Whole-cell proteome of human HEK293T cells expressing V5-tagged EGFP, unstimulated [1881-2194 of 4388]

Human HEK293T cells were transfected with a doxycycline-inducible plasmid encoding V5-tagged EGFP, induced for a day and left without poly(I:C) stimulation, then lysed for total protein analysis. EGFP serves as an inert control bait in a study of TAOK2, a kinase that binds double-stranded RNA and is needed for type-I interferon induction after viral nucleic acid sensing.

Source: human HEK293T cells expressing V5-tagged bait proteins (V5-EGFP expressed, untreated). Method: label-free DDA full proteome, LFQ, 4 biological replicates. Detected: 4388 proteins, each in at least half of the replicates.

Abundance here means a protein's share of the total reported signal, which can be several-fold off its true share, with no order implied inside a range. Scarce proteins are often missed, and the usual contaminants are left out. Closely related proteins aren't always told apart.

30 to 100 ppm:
Angio-associated migratory cell protein (AAMP); Iron-sulfur clusters transporter ABCB7, mitochondrial (ABCB7); Activator of basal transcription 1 (ABT1); 3-ketoacyl-CoA thiolase, mitochondrial (ACAA2); Very long-chain specific acyl-CoA dehydrogenase, mitochondrial (ACADVL); Cytoplasmic aconitate hydratase (ACO1); Acyl-coenzyme A thioesterase 13 (ACOT13); Acyl-coenzyme A thioesterase 9, mitochondrial (ACOT9); Peroxisomal acyl-coenzyme A oxidase 1 (ACOX1); Proteasomal ubiquitin receptor ADRM1 (ADRM1); ATPase family gene 2 protein homolog A (AFG2A); AH receptor-interacting protein (AIP); Aldo-keto reductase family 1 member A1 (AKR1A1); Succinate-semialdehyde dehydrogenase, mitochondrial (ALDH5A1); Fructose-bisphosphate aldolase C (ALDOC); Dolichyl-phosphate beta-glucosyltransferase (ALG5); AP-2 complex subunit mu (AP2M1); AP-3 complex subunit mu-1 (AP3M1); DCC-interacting protein 13-alpha (APPL1); ADP-ribosylation factor 5 (ARF5); ADP-ribosylation factor-like protein 1 (ARL1); ADP-ribosylation factor-like protein 3 (ARL3); Actin-related protein 2/3 complex subunit 1B (ARPC1B); Set1/Ash2 histone methyltransferase complex subunit ASH2 (ASH2L); Outer mitochondrial transmembrane helix translocase (ATAD1); ATPase family AAA domain-containing protein 2 (ATAD2); Endoplasmic reticulum transmembrane helix translocase (ATP13A1); V-type proton ATPase subunit S1 (ATP6AP1).
V-type proton ATPase subunit d 1 (ATP6V0D1); V-type proton ATPase subunit H (ATP6V1H); ATP synthase mitochondrial F1 complex assembly factor 1 (ATPAF1); BAG family molecular chaperone regulator 3 (BAG3); BCL-6 corepressor (BCOR); BH3-interacting domain death agonist (BID); Biorientation of chromosomes in cell division protein 1-like 1 (BOD1L1); Lys-63-specific deubiquitinase BRCC36 (BRCC3); Bromodomain-containing protein 3 (BRD3); Calcium-binding protein 39 (CAB39); Calpain-1 catalytic subunit (CAPN1); F-actin-capping protein subunit alpha-2 (CAPZA2); Calcium-regulated heat-stable protein 1 (CARHSP1); Chromobox protein homolog 8 (CBX8); Coiled-coil domain-containing protein 6 (CCDC6); Cyclin-K (CCNK); CD2 antigen cytoplasmic tail-binding protein 2 (CD2BP2); Translation initiation factor eIF2 assembly protein (CDC123); Pre-mRNA-processing factor 17 (CDC40); Ceramide synthase 2 (CERS2); Cilia- and flagella-associated protein 20 (CFAP20); Chromatin assembly factor 1 subunit A (CHAF1A); CDGSH iron-sulfur domain-containing protein 1 (CISD1); Cip1-interacting zinc finger protein (CIZ1); Bifunctional coenzyme A synthase (COASY); Catechol O-methyltransferase (COMT); COP9 signalosome complex subunit 8 (COPS8); Coronin-7 (CORO7).
Cleavage and polyadenylation specificity factor subunit 2 (CPSF2); Adapter molecule crk (CRK); Spliceosome-associated protein CWC15 homolog (CWC15); CWF19-like protein 1 (CWF19L1); NADH-cytochrome b5 reductase 1 (CYB5R1); Dephospho-CoA kinase domain-containing protein (DCAKD); mRNA-decapping enzyme 1A (DCP1A); Protein DDI1 homolog 2 (DDI2); Probable ATP-dependent RNA helicase DDX49 (DDX49); Delta(24)-sterol reductase (DHCR24); Dehydrogenase/reductase SDR family member 7B (DHRS7B); DNA methyltransferase 1-associated protein 1 (DMAP1); DnaJ homolog subfamily B member 12 (DNAJB12); DnaJ homolog subfamily C member 10 (DNAJC10); DnaJ homolog subfamily C member 11 (DNAJC11); DnaJ homolog subfamily C member 2 (DNAJC2); Dr1-associated corepressor (DRAP1); Cytoplasmic dynein 2 heavy chain 1 (DYNC2H1); Elongation factor 1-alpha 2 (EEF1A2); EF-hand domain-containing protein D2 (EFHD2); Translation initiation factor eIF2B subunit beta (EIF2B2); Translation initiation factor eIF2B subunit gamma (EIF2B3); Translation initiation factor eIF2B subunit delta (EIF2B4); Eukaryotic translation initiation factor 4E type 2 (EIF4E2); ER membrane protein complex subunit 3 (EMC3); Endoplasmic reticulum membrane protein complex subunit 7 (EMC7); Echinoderm microtubule-associated protein-like 4 (EML4); Band 4.1-like protein 3 (EPB41L3).
Epidermal growth factor receptor substrate 15-like 1 (EPS15L1); Exocyst complex component 4 (EXOC4); Exosome complex component CSL4 (EXOSC1); Exosome complex component RRP46 (EXOSC5); Exosome complex component RRP42 (EXOSC7); Mitochondrial fission 1 protein (FIS1); Peptidyl-prolyl cis-trans isomerase FKBP5 (FKBP5); Ferritin heavy chain (FTH1); Alpha-ketoglutarate-dependent dioxygenase FTO (FTO); Gamma-aminobutyric acid receptor-associated protein-like 2 (GABARAPL2); Galactokinase (GALK1); Glutaryl-CoA dehydrogenase, mitochondrial (GCDH); Glutamate--cysteine ligase regulatory subunit (GCLM); DNA replication complex GINS protein SLD5 (GINS4); Glycine dehydrogenase (decarboxylating), mitochondrial (GLDC); Mannose-1-phosphate guanylyltransferase regulatory subunit alpha (GMPPA); Glucosamine-6-phosphate deaminase 1 (GNPDA1); Glycerol-3-phosphate dehydrogenase 1-like protein (GPD1L); Gephyrin (GPHN); G-patch domain and KOW motifs-containing protein (GPKOW); GTP-binding protein 10 (GTPBP10); Glycogen [starch] synthase, muscle (GYS1); Very-long-chain (3R)-3-hydroxyacyl-CoA dehydratase 2 (HACD2); 2-hydroxyacyl-CoA lyase 1 (HACL1); HCLS1-associated protein X-1 (HAX1); Hepatocyte growth factor-regulated tyrosine kinase substrate (HGS); HIG1 domain family member 1A, mitochondrial (HIGD1A); Hexokinase-2 (HK2).
High mobility group protein HMGI-C (HMGA2); Heterogeneous nuclear ribonucleoprotein L-like (HNRNPLL); Inactive hydroxysteroid dehydrogenase-like protein 1 (HSDL1); Heat shock protein beta-1 (HSPB1); Iron-sulfur cluster assembly factor IBA57, mitochondrial (IBA57); Isocitrate dehydrogenase [NAD] subunit gamma, mitochondrial (IDH3G); Insulin-like growth factor 2 mRNA-binding protein 2 (IGF2BP2); Inhibitor of nuclear factor kappa-B kinase-interacting protein (IKBIP); Integrin-linked kinase-associated serine/threonine phosphatase 2C (ILKAP); Inositol monophosphatase 1 (IMPA1); Inner centromere protein (INCENP); Integrator complex subunit 1 (INTS1); Importin-8 (IPO8); Interferon regulatory factor 2-binding protein 2 (IRF2BP2); Inositol-3-phosphate synthase 1 (ISYNA1); Protein IWS1 homolog (IWS1); Alpha-ketoglutarate dehydrogenase component 4 (KGD4); Importin subunit alpha-7 (KPNA6); Ragulator complex protein LAMTOR3 (LAMTOR3); La-related protein 4B (LARP4B); RNA polymerase-associated protein LEO1 (LEO1); LIM domain and actin-binding protein 1 (LIMA1); Alpha-2-macroglobulin receptor-associated protein (LRPAP1); Lanosterol synthase (LSS); Protein LTV1 homolog (LTV1); Microtubule-actin cross-linking factor 1, isoforms 1/2/3/4/5 (MACF1); Mitogen-activated protein kinase kinase kinase kinase 4 (MAP4K4); Mitogen-activated protein kinase 14 (MAPK14).
Mitogen-activated protein kinase 3 (MAPK3); Microtubule-associated protein RP/EB family member 2 (MAPRE2); Mitochondrial antiviral-signaling protein (MAVS); 7SK snRNA methylphosphate capping enzyme (MEPCE); Methionine aminopeptidase 1 (METAP1); Mitochondrial genome maintenance exonuclease 1 (MGME1); Mitochondrial intermediate peptidase (MIPEP); Multiple myeloma tumor-associated protein 2 (MMTAG2); MOB kinase activator 1A (MOB1A); Helicase MOV-10 (MOV10); Mitochondrial pyruvate carrier 2 (MPC2); Mannose-P-dolichol utilization defect 1 protein (MPDU1); Large ribosomal subunit protein uL10m (MRPL10); Large ribosomal subunit protein uL16m (MRPL16); Large ribosomal subunit protein bL17m (MRPL17); Large ribosomal subunit protein bL21m (MRPL21); Large ribosomal subunit protein mL44 (MRPL44); Large ribosomal subunit protein mL45 (MRPL45); Large ribosomal subunit protein mL46 (MRPL46); Large ribosomal subunit protein uL29m (MRPL47); Large ribosomal subunit protein mL48 (MRPL48); Large ribosomal subunit protein mL49 (MRPL49); Large ribosomal subunit protein mL50 (MRPL50); Large ribosomal subunit protein mL62 (MRPL58); Large ribosomal subunit protein bL9m (MRPL9); Small ribosomal subunit protein uS14m (MRPS14); Small ribosomal subunit protein uS17m (MRPS17); Small ribosomal subunit protein mS40 (MRPS18B).
Small ribosomal subunit protein mS26 (MRPS26); Small ribosomal subunit protein bS1m (MRPS28); Small ribosomal subunit protein bS6m (MRPS6); Serine/threonine-protein kinase mTOR (MTOR); Methionine synthase (MTR); Myosin-14 (MYH14); Unconventional myosin-Ib (MYO1B); Condensin-2 complex subunit D3 (NCAPD3); Nuclear cap-binding protein subunit 3 (NCBP3); Neurochondrin (NCDN); Nucleoporin NDC1 (NDC1); NADH dehydrogenase [ubiquinone] 1 alpha subcomplex subunit 12 (NDUFA12); NADH dehydrogenase [ubiquinone] 1 alpha subcomplex assembly factor 3 (NDUFAF3); NADH dehydrogenase [ubiquinone] 1 subunit C2 (NDUFC2/NDUFC2-KCTD14); NADH dehydrogenase [ubiquinone] iron-sulfur protein 5 (NDUFS5); NADH dehydrogenase [ubiquinone] iron-sulfur protein 7, mitochondrial (NDUFS7); Serine/threonine-protein kinase Nek9 (NEK9); NHL repeat-containing protein 2 (NHLRC2); Nipped-B-like protein (NIPBL); Protein NipSnap homolog 3A (NIPSNAP3A); Notchless protein homolog 1 (NLE1); Neurolysin, mitochondrial (NLN); Nucleolar protein 8 (NOL8); Nucleolar protein 9 (NOP9); Cytosolic Fe-S cluster assembly factor NUBP2 (NUBP2); Acyl-coenzyme A diphosphatase NUDT19 (NUDT19); FMR1-interacting protein NUFIP2 (NUFIP2); Nucleoporin Nup37 (NUP37).
Nucleoporin p58/p45 (NUP58); Nucleolar and spindle-associated protein 1 (NUSAP1); tRNA N6-adenosine threonylcarbamoyltransferase (OSGEP); Mitochondrial inner membrane protein OXA1L (OXA1L); Prolyl 4-hydroxylase subunit alpha-1 (P4HA1); Protein kinase C and casein kinase substrate in neurons protein 2 (PACSIN2); RNA polymerase II-associated factor 1 homolog (PAF1); Bifunctional 3'-phosphoadenosine 5'-phosphosulfate synthase 1 (PAPSS1); Protein PBDC1 (PBDC1); Pterin-4-alpha-carbinolamine dehydratase (PCBD1); Pericentriolar material 1 protein (PCM1); Programmed cell death protein 6 (PDCD6); Pyruvate dehydrogenase protein X component, mitochondrial (PDHX); PDZ and LIM domain protein 5 (PDLIM5); Prefoldin subunit 1 (PFDN1); Phosphatidylinositol-binding clathrin assembly protein (PICALM); GPI-anchor transamidase component PIGT (PIGT); Phosphatidylinositol transfer protein alpha isoform (PITPNA); 1-phosphatidylinositol 4,5-bisphosphate phosphodiesterase gamma-1 (PLCG1); Procollagen-lysine,2-oxoglutarate 5-dioxygenase 1 (PLOD1); Multifunctional procollagen lysine hydroxylase and glycosyltransferase LH3 (PLOD3); Pyridoxal phosphate homeostasis protein (PLPBP); Phosphomevalonate kinase (PMVK); GDP-fucose protein O-fucosyltransferase 1 (POFUT1); DNA-directed RNA polymerases I and III subunit RPAC2 (POLR1D); DNA-directed RNA polymerase I subunit RPA49 (POLR1E); DNA-directed RNA polymerase II subunit RPB7 (POLR2G); DNA-directed RNA polymerase III subunit RPC1 (POLR3A).
Nuclear envelope pore membrane protein POM 121C (POM121C); Peptidyl-prolyl cis-trans isomerase-like 3 (PPIL3); Serine/threonine-protein phosphatase 1 regulatory subunit 10 (PPP1R10); Protein phosphatase 1 regulatory subunit 12A (PPP1R12A); Protein phosphatase 1 regulatory subunit 7 (PPP1R7); Protein phosphatase 3 catalytic subunit alpha (PPP3CA); Peptidylprolyl isomerase domain and WD repeat-containing protein 1 (PPWD1); Protein regulator of cytokinesis 1 (PRC1); DNA primase small subunit (PRIM1); DNA primase large subunit (PRIM2); Pre-mRNA-splicing factor 38B (PRPF38B); Proteasome assembly chaperone 1 (PSMG1); Prostaglandin E synthase 2 (PTGES2); Pseudouridylate synthase 7 homolog (PUS7); Partner of Y14 and mago (PYM1); Rab3 GTPase-activating protein catalytic subunit (RAB3GAP1); E3 ubiquitin-protein ligase RBBP6 (RBBP6); RNA binding protein fox-1 homolog 2 (RBFOX2/RBFOX1); RNA-binding protein 42 (RBM42); Protein RER1 (RER1); Replication factor C subunit 1 (RFC1); Serine/threonine-protein kinase RIO1 (RIOK1); RNA polymerase II-associated protein 3 (RPAP3); Ribosomal RNA-processing protein 7 homolog A (RRP7A); RNA polymerase-associated protein RTF1 homolog (RTF1); Sacsin (SACS); SR-related and CTD-associated factor 4 (SCAF4); Secretory carrier-associated membrane protein 1 (SCAMP1).
Lysosome membrane protein 2 (SCARB2); Sex comb on midleg-like protein 2 (SCML2); Retinoid-inducible serine carboxypeptidase (SCPEP1); 45 kDa calcium-binding protein (SDF4); Protein transport protein Sec24B (SEC24B); Selenide, water dikinase 1 (SEPHS1); Sigma non-opioid intracellular receptor 1 (SIGMAR1); Superkiller complex protein 3 (SKIC3); Mitochondrial glutamate carrier 1 (SLC25A22); Large neutral amino acids transporter small subunit 1 (SLC7A5); SWI/SNF-related matrix-associated actin-dependent regulator of chromatin subfamily B member 1 (SMARCB1); SWI/SNF complex subunit SMARCC2 (SMARCC2); SWI/SNF-related matrix-associated actin-dependent regulator of chromatin subfamily D member 2 (SMARCD2); Sphingomyelin phosphodiesterase 4 (SMPD4); Sorting nexin-12 (SNX12); Sorting nexin-3 (SNX3); Spartin (SPART); Signal transducer and activator of transcription 1-alpha/beta (STAT1); Syntaxin-4 (STX4); Inactive C-alpha-formylglycine-generating enzyme 2 (SUMF2); Surfeit locus protein 6 (SURF6); Synaptophysin-like protein 1 (SYPL1); Translational activator of cytochrome c oxidase 1 (TACO1); TRPM8 channel-associated factor 1 (TCAF1); Telomere length regulation protein TEL2 homolog (TELO2); Telomeric repeat-binding factor 2 (TERF2); Dimethyladenosine transferase 1, mitochondrial (TFB1M); Protein THEM6 (THEM6).
THUMP domain-containing protein 1 (THUMPD1); Protein timeless homolog (TIMELESS); Mitochondrial import inner membrane translocase subunit Tim10 (TIMM10); Mitochondrial import inner membrane translocase subunit Tim8 B (TIMM8B); Complex I assembly factor TIMMDC1, mitochondrial (TIMMDC1); Transducin-like enhancer protein 3 (TLE3); Transmembrane protein 214 (TMEM214); Transmembrane protein 41B (TMEM41B); Transmembrane protein 70, mitochondrial (TMEM70); Thioredoxin-related transmembrane protein 2 (TMX2); TOX high mobility group box family member 4 (TOX4); Tumor protein D52 (TPD52); E3 ubiquitin/ISG15 ligase TRIM25 (TRIM25); E3 ubiquitin-protein ligase TRIM33 (TRIM33); Pseudouridylate synthase TRUB1 (TRUB1); Thiosulfate sulfurtransferase (TST); Tubulin alpha-1A chain (TUBA1A/TUBA3D/TUBA3C/…); Gamma-tubulin complex component 2 (TUBGCP2); Ubiquitin-associated protein 2 (UBAP2); Ubiquitin-conjugating enzyme E2 C (UBE2C); Ubiquilin-4 (UBQLN4); Ubiquitin recognition factor in ER-associated degradation protein 1 (UFD1); UTP--glucose-1-phosphate uridylyltransferase (UGP2); Regulator of nonsense transcripts 3B (UPF3B); Ubiquitin carboxyl-terminal hydrolase 24 (USP24); Utrophin (UTRN); WD repeat-containing protein 44 (WDR44); WD repeat-containing protein 74 (WDR74).
Protein Wiz (WIZ); ATPase WRNIP1 (WRNIP1); Pre-mRNA-splicing regulator WTAP (WTAP); Zinc finger CCCH domain-containing protein 15 (ZC3H15); Zinc finger CCCH domain-containing protein 4 (ZC3H4); Zinc finger CCCH-type antiviral protein 1-like (ZC3HAV1L).